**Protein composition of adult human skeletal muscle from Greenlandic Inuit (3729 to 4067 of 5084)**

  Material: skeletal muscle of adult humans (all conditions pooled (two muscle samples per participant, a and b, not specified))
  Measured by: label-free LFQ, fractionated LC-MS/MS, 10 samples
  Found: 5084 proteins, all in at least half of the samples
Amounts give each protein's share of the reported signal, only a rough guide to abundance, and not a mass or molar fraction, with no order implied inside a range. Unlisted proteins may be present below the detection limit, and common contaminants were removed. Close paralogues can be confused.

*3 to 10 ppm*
  ABCC8 ATP-binding cassette sub-family C member 8 [Q09428]
  ABHD12 Lysophosphatidylserine lipase ABHD12 [Q8N2K0]
  ABR Active breakpoint cluster region-related protein [Q12979]
  ABRA Actin-binding Rho-activating protein [Q8N0Z2]
  ACAT1 [E9PKF3]
  ACBD5 Acyl-CoA-binding domain-containing protein 5 [Q5T8D3]
  ACOT7 Cytosolic acyl coenzyme A thioester hydrolase [O00154]
  ACOX1 Peroxisomal acyl-coenzyme A oxidase 1 [Q15067]
  ADCY5 Adenylate cyclase type 5 [O95622]
  ADRM1 Proteasomal ubiquitin receptor ADRM1 [Q16186]
  AIP AH receptor-interacting protein [O00170]
  AKT1S1 Proline-rich AKT1 substrate 1 [Q96B36]
  AMDHD2 N-acetylglucosamine-6-phosphate deacetylase [Q9Y303]
  ANKRD20A3P/ANKRD20A1/ANKRD20A2P/… Putative ankyrin repeat domain-containing protein 20A3 [Q5VUR7]
  AOX1 Aldehyde oxidase [Q06278]
  AP2S1 AP-2 complex subunit sigma [P53680]
  APOL2 Apolipoprotein L2 [Q9BQE5]
  ARAF Serine/threonine-protein kinase A-Raf [P10398]
  ARHGEF12 Rho guanine nucleotide exchange factor 12 [Q9NZN5]
  ARL3 ADP-ribosylation factor-like protein 3 [P36405]
  ARMCX3 Armadillo repeat-containing X-linked protein 3 [Q9UH62]
  AS3MT Arsenite methyltransferase [Q9HBK9]
  ASB5 Ankyrin repeat and SOCS box protein 5 [Q8WWX0]
  ATG3 Ubiquitin-like-conjugating enzyme ATG3 [Q9NT62]
  ATG7 Ubiquitin-like modifier-activating enzyme ATG7 [O95352]
  ATL3 Atlastin-3 [Q6DD88]
  ATOX1 Copper transport protein ATOX1 [O00244]
  ATP2B2 Plasma membrane calcium-transporting ATPase 2 [Q01814]
  ATP6AP1 V-type proton ATPase subunit S1 [Q15904]
  ATP6V1E1 V-type proton ATPase subunit E 1 [P36543]
  B2M Beta-2-microglobulin [P61769]
  BABAM1 BRISC and BRCA1-A complex member 1 [Q9NWV8]
  BABAM2 BRISC and BRCA1-A complex member 2 [Q9NXR7]
  BCKDK Branched-chain alpha-ketoacid dehydrogenase kinase [O14874]
  BCO2 Carotenoid-cleaving dioxygenase, mitochondrial [Q9BYV7]
  BMP2K BMP-2-inducible protein kinase [Q9NSY1]
  BUB3 Mitotic checkpoint protein BUB3 [O43684]
  C1S Complement C1s subcomponent [P09871]
  CASP3 Caspase-3 [P42574]
  CAV2 Caveolin-2 [P51636]
  CAVIN3 Caveolae-associated protein 3 [Q969G5]
  CCDC127 Coiled-coil domain-containing protein 127 [Q96BQ5]
  CCDC51 Mitochondrial potassium channel [Q96ER9]
  CCDC9 Coiled-coil domain-containing protein 9 [Q9Y3X0]
  CCM2 Cerebral cavernous malformations 2 protein [Q9BSQ5]
  CCNYL1 Cyclin-Y-like protein 1 [Q8N7R7]
  CCS Copper chaperone for superoxide dismutase [O14618]
  CD248 Endosialin [Q9HCU0]
  CD55 Complement decay-accelerating factor [P08174]
  CDC16 Cell division cycle protein 16 homolog [Q13042]
  CDK5 Cyclin-dependent kinase 5 [Q00535]
  CFD Complement factor D [P00746]
  CHMP3 Charged multivesicular body protein 3 [Q9Y3E7]
  CIAO2A Cytosolic iron-sulfur assembly component 2A [Q9H5X1]
  CIAO3 Cytosolic iron-sulfur assembly component 3 [Q9H6Q4]
  CLINT1 Clathrin interactor 1 [Q14677]
  CLIP2 CAP-Gly domain-containing linker protein 2 [Q9UDT6]
  CNN1 Calponin-1 [P51911]
  CNN3 Calponin-3 [Q15417]
  CNPY3 Protein canopy homolog 3 [Q9BT09]
  COA7 Cytochrome c oxidase assembly factor 7 [Q96BR5]
  COBLL1 Cordon-bleu protein-like 1 [Q53SF7]
  COG3 Conserved oligomeric Golgi complex subunit 3 [Q96JB2]
  COG4 Conserved oligomeric Golgi complex subunit 4 [Q9H9E3]
  COL21A1 Collagen alpha-1(XXI) chain [Q96P44]
  COPS7B COP9 signalosome complex subunit 7b [Q9H9Q2]
  COTL1 Coactosin-like protein [Q14019]
  COX11 Cytochrome c oxidase assembly protein COX11, mitochondrial [Q9Y6N1]
  COX15 Heme A synthase COX15 [Q7KZN9]
  COX20 Cytochrome c oxidase assembly protein COX20, mitochondrial [Q5RI15]
  COX7A2L Cytochrome c oxidase subunit 7A2-like, mitochondrial [O14548]
  CRTAC1 Cartilage acidic protein 1 [Q9NQ79]
  CTDNEP1 CTD nuclear envelope phosphatase 1 [O95476]
  CTPS1 CTP synthase 1 [P17812]
  CTR9 RNA polymerase-associated protein CTR9 homolog [Q6PD62]
  CTSZ Cathepsin Z [Q9UBR2]
  CUX2 Homeobox protein cut-like 2 [O14529]
  CYP20A1 Cytochrome P450 20A1 [Q6UW02]
  CYP2J2 Cytochrome P450 2J2 [P51589]
  CYTH1 Cytohesin-1 [Q15438]
  DBNL Drebrin-like protein [Q9UJU6]
  DCAF11 DDB1- and CUL4-associated factor 11 [Q8TEB1]
  DCPS m7GpppX diphosphatase [Q96C86]
  DDX23 Probable ATP-dependent RNA helicase DDX23 [Q9BUQ8]
  DDX56 Probable ATP-dependent RNA helicase DDX56 [Q9NY93]
  DENND4B DENN domain-containing protein 4B [O75064]
  DHRS1 Dehydrogenase/reductase SDR family member 1 [Q96LJ7]
  DHRS11 Dehydrogenase/reductase SDR family member 11 [Q6UWP2]
  DHX29 ATP-dependent RNA helicase DHX29 [Q7Z478]
  DHX30 ATP-dependent RNA helicase DHX30 [Q7L2E3]
  DNAH7 Dynein axonemal heavy chain 7 [Q8WXX0]
  DNAH9 Dynein axonemal heavy chain 9 [Q9NYC9]
  DNAJB12 DnaJ homolog subfamily B member 12 [Q9NXW2]
  DNAJB2 DnaJ homolog subfamily B member 2 [P25686]
  DNAJC7 DnaJ homolog subfamily C member 7 [Q99615]
  DPH1 2-(3-amino-3-carboxypropyl)histidine synthase subunit 1 [Q9BZG8]
  DPH6 Diphthine--ammonia ligase [Q7L8W6]
  DPM1 Dolichol-phosphate mannosyltransferase subunit 1 [O60762]
  DRAP1 Dr1-associated corepressor [Q14919]
  DYNC2H1 Cytoplasmic dynein 2 heavy chain 1 [Q8NCM8]
  DYRK4 Dual specificity tyrosine-phosphorylation-regulated kinase 4 [Q9NR20]
  EHHADH Peroxisomal bifunctional enzyme [Q08426]
  EIF2AK3 Eukaryotic translation initiation factor 2-alpha kinase 3 [Q9NZJ5]
  EIPR1 EARP and GARP complex-interacting protein 1 [Q53HC9]
  ELOA Elongin-A [Q14241]
  ELP4 Elongator complex protein 4 [Q96EB1]
  EMC4 ER membrane protein complex subunit 4 [Q5J8M3]
  EMC8 ER membrane protein complex subunit 8 [O43402]
  ENAH Protein enabled homolog [Q8N8S7]
  ENTREP1 Endosomal transmembrane epsin interactor 1 [Q15884]
  EOGT EGF domain-specific O-linked N-acetylglucosamine transferase [Q5NDL2]
  ERBIN Erbin [Q96RT1]
  F10 Coagulation factor X [P00742]
  FAM114A2 Protein FAM114A2 [Q9NRY5]
  FBLN1 Fibulin-1 [P23142]
  FBXL8 F-box/LRR-repeat protein 8 [Q96CD0]
  FBXO22 F-box only protein 22 [Q8NEZ5]
  FCGRT IgG receptor FcRn large subunit p51 [P55899]
  FEN1 Flap endonuclease 1 [P39748]
  FITM2 Acyl-coenzyme A diphosphatase FITM2 [Q8N6M3]
  FMN2 Formin-2 [Q9NZ56]
  FOXG1 Forkhead box protein G1 [P55316]
  FRMD6 FERM domain-containing protein 6 [Q96NE9]
  FYTTD1 UAP56-interacting factor [Q96QD9]
  GAS6 Growth arrest-specific protein 6 [Q14393]
  GATB Glutamyl-tRNA(Gln) amidotransferase subunit B, mitochondrial [O75879]
  GDA Guanine deaminase [Q9Y2T3]
  GEMIN5 Gem-associated protein 5 [Q8TEQ6]
  GFM2 Ribosome-releasing factor 2, mitochondrial [Q969S9]
  GFPT1 Glutamine--fructose-6-phosphate aminotransferase [isomerizing] 1 [Q06210]
  GIMAP7 GTPase IMAP family member 7 [Q8NHV1]
  GLIPR2 Golgi-associated plant pathogenesis-related protein 1 [Q9H4G4]
  GMPPA Mannose-1-phosphate guanylyltransferase regulatory subunit alpha [Q96IJ6]
  GNL3 Guanine nucleotide-binding protein-like 3 [Q9BVP2]
  GOLPH3L Golgi phosphoprotein 3-like [Q9H4A5]
  GORASP2 Golgi reassembly-stacking protein 2 [Q9H8Y8]
  GRAMD4 GRAM domain-containing protein 4 [Q6IC98]
  GTF3C1 General transcription factor 3C polypeptide 1 [Q12789]
  GTPBP8 GTP-binding protein 8 [Q8N3Z3]
  GUK1 Guanylate kinase [Q16774]
  HBZ Hemoglobin subunit zeta [P02008]
  HMOX1 Heme oxygenase 1 [P09601]
  HNRNPH2 Heterogeneous nuclear ribonucleoprotein H2 [P55795]
  HPRT1 Hypoxanthine-guanine phosphoribosyltransferase [P00492]
  HRAS GTPase HRas [P01112]
  HRG Histidine-rich glycoprotein [P04196]
  HSDL1 Inactive hydroxysteroid dehydrogenase-like protein 1 [Q3SXM5]
  HTATIP2 Protein HTATIP2 [Q9BUP3]
  HYCC1 Hyccin [Q9BYI3]
  IAH1 Isoamyl acetate-hydrolyzing esterase 1 homolog [Q2TAA2]
  IGHA2 Immunoglobulin heavy constant alpha 2 (A2m marker) [A0A0G2JMB2]
  IGSF8 Immunoglobulin superfamily member 8 [Q969P0]
  IKBKB Inhibitor of nuclear factor kappa-B kinase subunit beta [O14920]
  ILVBL 2-hydroxyacyl-CoA lyase 2 [A1L0T0]
  IMPDH1 Inosine-5'-monophosphate dehydrogenase 1 [P20839]
  INF2 Inverted formin-2 [Q27J81]
  INPP5B Type II inositol 1,4,5-trisphosphate 5-phosphatase [P32019]
  IST1 IST1 homolog [P53990]
  ITGAM Integrin alpha-M [P11215]
  JCHAIN Immunoglobulin J chain [P01591]
  KBTBD12 Kelch repeat and BTB domain-containing protein 12 [Q3ZCT8]
  KIF13B Kinesin-like protein KIF13B [Q9NQT8]
  KLHDC3 Kelch domain-containing protein 3 [Q9BQ90]
  KLHL22 Kelch-like protein 22 [Q53GT1]
  KLHL26 Kelch-like protein 26 [Q53HC5]
  LAMTOR3 Ragulator complex protein LAMTOR3 [Q9UHA4]
  LBR Delta(14)-sterol reductase LBR [Q14739]
  LGALS3 Galectin-3 [P17931]
  LPP Lipoma-preferred partner [Q93052]
  LRRK1 Leucine-rich repeat serine/threonine-protein kinase 1 [Q38SD2]
  LSM2 U6 snRNA-associated Sm-like protein LSm2 [Q9Y333]
  LSM3 U6 snRNA-associated Sm-like protein LSm3 [P62310]
  MAEA E3 ubiquitin-protein transferase MAEA [Q7L5Y9]
  MAP4K3 Mitogen-activated protein kinase kinase kinase kinase 3 [Q8IVH8]
  MAPK3 Mitogen-activated protein kinase 3 [P27361]
  MCM3 DNA replication licensing factor MCM3 [P25205]
  MCM6 DNA replication licensing factor MCM6 [Q14566]
  MEAK7 MTOR-associated protein MEAK7 [Q6P9B6]
  MEST Mesoderm-specific transcript homolog protein [Q5EB52]
  MMP2 72 kDa type IV collagenase [P08253]
  MPP1 55 kDa erythrocyte membrane protein [Q00013]
  MRPL14 Large ribosomal subunit protein uL14m [Q6P1L8]
  MRPL16 Large ribosomal subunit protein uL16m [Q9NX20]
  MRPL4 Large ribosomal subunit protein uL4m [Q9BYD3]
  MRPL44 Large ribosomal subunit protein mL44 [Q9H9J2]
  MRPL46 Large ribosomal subunit protein mL46 [Q9H2W6]
  MRPL9 Large ribosomal subunit protein bL9m [Q9BYD2]
  MRPS15 Small ribosomal subunit protein uS15m [P82914]
  MRPS17 Small ribosomal subunit protein uS17m [Q9Y2R5]
  MRPS23 Small ribosomal subunit protein mS23 [Q9Y3D9]
  MRPS6 Small ribosomal subunit protein bS6m [P82932]
  MTARC2 Mitochondrial amidoxime reducing component 2 [Q969Z3]
  MTFP1 Mitochondrial fission process protein 1 [Q9UDX5]
  MYADM Myeloid-associated differentiation marker [Q96S97]
  MYL4 Myosin light chain 4 [P12829]
  MYO1E Unconventional myosin-Ie [Q12965]
  NAPG Gamma-soluble NSF attachment protein [Q99747]
  NECTIN2 Nectin-2 [Q92692]
  NKX2-2 Homeobox protein Nkx-2.2 [O95096]
  NMRK1 Nicotinamide riboside kinase 1 [Q9NWW6]
  NOP58 Nucleolar protein 58 [Q9Y2X3]
  NT5DC1 5'-nucleotidase domain-containing protein 1 [Q5TFE4]
  NTMT1 N-terminal Xaa-Pro-Lys N-methyltransferase 1 [Q9BV86]
  NUB1 NEDD8 ultimate buster 1 [Q9Y5A7]
  NUDT12 NAD-capped RNA hydrolase NUDT12 [Q9BQG2]
  NUDT14 Uridine diphosphate glucose pyrophosphatase NUDT14 [O95848]
  NUDT16 U8 snoRNA-decapping enzyme [Q96DE0]
  NUP85 Nuclear pore complex protein Nup85 [Q9BW27]
  NUP88 Nuclear pore complex protein Nup88 [Q99567]
  OARD1 ADP-ribose glycohydrolase OARD1 [Q9Y530]
  ODR4 Protein odr-4 homolog [Q5SWX8]
  OGT UDP-N-acetylglucosamine--peptide N-acetylglucosaminyltransferase 110 kDa subunit [O15294]
  OPHN1 Oligophrenin-1 [O60890]
  PABPC1 Polyadenylate-binding protein 1 [P11940]
  PACS1 Phosphofurin acidic cluster sorting protein 1 [Q6VY07]
  PARP4 Protein mono-ADP-ribosyltransferase PARP4 [Q9UKK3]
  PATJ InaD-like protein [Q8NI35]
  PES1 Pescadillo homolog [O00541]
  PFAS Phosphoribosylformylglycinamidine synthase [O15067]
  PFDN4 Prefoldin subunit 4 [Q9NQP4]
  PGGT1B Geranylgeranyl transferase type-1 subunit beta [P53609]
  PGLYRP2 N-acetylmuramoyl-L-alanine amidase [Q96PD5]
  PHLDB1 Pleckstrin homology-like domain family B member 1 [Q86UU1]
  PHYH Phytanoyl-CoA dioxygenase, peroxisomal [O14832]
  PIR Pirin [O00625]
  PITPNA Phosphatidylinositol transfer protein alpha isoform [Q00169]
  PLPP6 Polyisoprenoid diphosphate/phosphate phosphohydrolase PLPP6 [Q8IY26]
  PLRG1 Pleiotropic regulator 1 [O43660]
  PLS1 Plastin-1 [Q14651]
  POFUT2 GDP-fucose protein O-fucosyltransferase 2 [Q9Y2G5]
  PPM1F Protein phosphatase 1F [P49593]
  PPP1R12C Protein phosphatase 1 regulatory subunit 12C [Q9BZL4]
  PPP2R5D Serine/threonine-protein phosphatase 2A 56 kDa regulatory subunit delta isoform [Q14738]
  PPP2R5E Serine/threonine-protein phosphatase 2A 56 kDa regulatory subunit epsilon isoform [Q16537]
  PPP3CC Serine/threonine-protein phosphatase 2B catalytic subunit gamma isoform [P48454]
  PPP6R3 Serine/threonine-protein phosphatase 6 regulatory subunit 3 [Q5H9R7]
  PPT1 Palmitoyl-protein thioesterase 1 [P50897]
  PPTC7 Protein phosphatase PTC7 homolog [Q8NI37]
  PRKAR2B cAMP-dependent protein kinase type II-beta regulatory subunit [P31323]
  PROS1 Vitamin K-dependent protein S [P07225]
  PRPF31 U4/U6 small nuclear ribonucleoprotein Prp31 [Q8WWY3]
  PRRC2B Protein PRRC2B [Q5JSZ5]
  PSIP1 PC4 and SFRS1-interacting protein [O75475]
  PTK2 Focal adhesion kinase 1 [Q05397]
  PTPN23 Tyrosine-protein phosphatase non-receptor type 23 [Q9H3S7]
  PTPRG Receptor-type tyrosine-protein phosphatase gamma [P23470]
  PTRHD1 Putative peptidyl-tRNA hydrolase PTRHD1 [Q6GMV3]
  PUM3 Pumilio homolog 3 [Q15397]
  RAB11FIP1 Rab11 family-interacting protein 1 [Q6WKZ4]
  RABL3 Rab-like protein 3 [Q5HYI8]
  RABL6 Rab-like protein 6 [Q3YEC7]
  RAE1 mRNA export factor RAE1 [P78406]
  RALB Ras-related protein Ral-B [P11234]
  RBSN Rabenosyn-5 [Q9H1K0]
  RCL1 RNA 3'-terminal phosphate cyclase-like protein [Q9Y2P8]
  RCN1 Reticulocalbin-1 [Q15293]
  RDH11 Retinol dehydrogenase 11 [Q8TC12]
  RGL2 Ral guanine nucleotide dissociation stimulator-like 2 [O15211]
  RHOT2 Mitochondrial Rho GTPase 2 [Q8IXI1]
  RPAP2 Putative RNA polymerase II subunit B1 CTD phosphatase RPAP2 [Q8IXW5]
  RPRD1B Regulation of nuclear pre-mRNA domain-containing protein 1B [Q9NQG5]
  RSL1D1 Ribosomal L1 domain-containing protein 1 [O76021]
  RSU1 Ras suppressor protein 1 [Q15404]
  SAE1 SUMO-activating enzyme subunit 1 [Q9UBE0]
  SART1 U4/U6.U5 tri-snRNP-associated protein 1 [O43290]
  SCN4B Sodium channel regulatory subunit beta-4 [Q8IWT1]
  SEC24D Protein transport protein Sec24D [O94855]
  SEC62 Translocation protein SEC62 [Q99442]
  SEPHS1 Selenide, water dikinase 1 [P49903]
  SETD5 Histone-lysine N-methyltransferase SETD5 [Q9C0A6]
  SF3B4 Splicing factor 3B subunit 4 [Q15427]
  SH2B2 SH2B adapter protein 2 [O14492]
  SH3GLB2 Endophilin-B2 [Q9NR46]
  SH3KBP1 SH3 domain-containing kinase-binding protein 1 [Q96B97]
  SHOX Short stature homeobox protein [O15266]
  SLC16A7 Monocarboxylate transporter 2 [O60669]
  SLC1A4 Neutral amino acid transporter A [P43007]
  SLC35A4 SLC35A4 upstream open reading frame protein [L0R6Q1]
  SMAD2 Mothers against decapentaplegic homolog 2 [Q15796]
  SMARCAD1 SWI/SNF-related matrix-associated actin-dependent regulator of chromatin subfamily A containing DEAD/H box 1 [Q9H4L7]
  SMC2 Structural maintenance of chromosomes protein 2 [O95347]
  SNX17 Sorting nexin-17 [Q15036]
  SNX9 Sorting nexin-9 [Q9Y5X1]
  SPATS2L SPATS2-like protein [Q9NUQ6]
  SPCS2 Signal peptidase complex subunit 2 [Q15005]
  SPPL2A Signal peptide peptidase-like 2A [Q8TCT8]
  SQSTM1 Sequestosome-1 [Q13501]
  SRP14 Signal recognition particle 14 kDa protein [P37108]
  SRSF10 Serine/arginine-rich splicing factor 10 [O75494]
  STAM Signal transducing adapter molecule 1 [Q92783]
  STAMBP STAM-binding protein [O95630]
  STT3A Dolichyl-diphosphooligosaccharide--protein glycosyltransferase subunit STT3A [P46977]
  SYTL4 Synaptotagmin-like protein 4 [Q96C24]
  TAOK1 Serine/threonine-protein kinase TAO1 [Q7L7X3]
  TBC1D22A TBC1 domain family member 22A [Q8WUA7]
  TDRD3 Tudor domain-containing protein 3 [Q9H7E2]
  TIMM23B/TIMM23 Mitochondrial import inner membrane translocase subunit Tim23B [Q5SRD1]
  TIMM29 Mitochondrial import inner membrane translocase subunit Tim29 [Q9BSF4]
  TK2 Thymidine kinase 2, mitochondrial [O00142]
  TM6SF1 Transmembrane 6 superfamily member 1 [Q9BZW5]
  TM9SF3 Transmembrane 9 superfamily member 3 [Q9HD45]
  TMED9 Transmembrane emp24 domain-containing protein 9 [Q9BVK6]
  TMEM120A Transmembrane protein 120A [Q9BXJ8]
  TMEM177 Transmembrane protein 177 [Q53S58]
  TMEM222 Transmembrane protein 222 [Q9H0R3]
  TMEM230 Transmembrane protein 230 [Q96A57]
  TMEM30A Cell cycle control protein 50A [Q9NV96]
  TMX2 Thioredoxin-related transmembrane protein 2 [Q9Y320]
  TP53I3 Quinone oxidoreductase PIG3 [Q53FA7]
  TRIM56 E3 ubiquitin-protein ligase TRIM56 [Q9BRZ2]
  TSTD1 Thiosulfate:glutathione sulfurtransferase [Q8NFU3]
  TTC5 Tetratricopeptide repeat protein 5 [Q8N0Z6]
  TTLL12 Tubulin--tyrosine ligase-like protein 12 [Q14166]
  TUBGCP3 Gamma-tubulin complex component 3 [Q96CW5]
  TWIST1 Twist-related protein 1 [Q15672]
  UBA5 Ubiquitin-like modifier-activating enzyme 5 [Q9GZZ9]
  UBA6 Ubiquitin-like modifier-activating enzyme 6 [A0AVT1]
  UBE4A Ubiquitin conjugation factor E4 A [Q14139]
  UBR1 E3 ubiquitin-protein ligase UBR1 [Q8IWV7]
  UFC1 Ubiquitin-fold modifier-conjugating enzyme 1 [Q9Y3C8]
  UNC45A Protein unc-45 homolog A [Q9H3U1]
  UNC79 Protein unc-79 homolog [Q9P2D8]
  UNG Uracil-DNA glycosylase [P13051]
  USP34 Ubiquitin carboxyl-terminal hydrolase 34 [Q70CQ2]
  VIT Vitrin [Q6UXI7]
  VPS26C Vacuolar protein sorting-associated protein 26C [O14972]
  VPS37A Vacuolar protein sorting-associated protein 37A [Q8NEZ2]
  VWA1 von Willebrand factor A domain-containing protein 1 [Q6PCB0]
  WARS2 Tryptophan--tRNA ligase, mitochondrial [Q9UGM6]
  WASHC5 WASH complex subunit 5 [Q12768]
  WBP2 WW domain-binding protein 2 [Q969T9]
  WBP4 WW domain-binding protein 4 [O75554]
  WDR18 WD repeat-containing protein 18 [Q9BV38]
  WDR45B WD repeat domain phosphoinositide-interacting protein 3 [Q5MNZ6]
  WDR81 WD repeat-containing protein 81 [Q562E7]
  WDR82 WD repeat-containing protein 82 [Q6UXN9]
  XRN1 5'-3' exoribonuclease 1 [Q8IZH2]
  ZBTB8OS Protein archease [Q8IWT0]
  ZYX Zyxin [Q15942]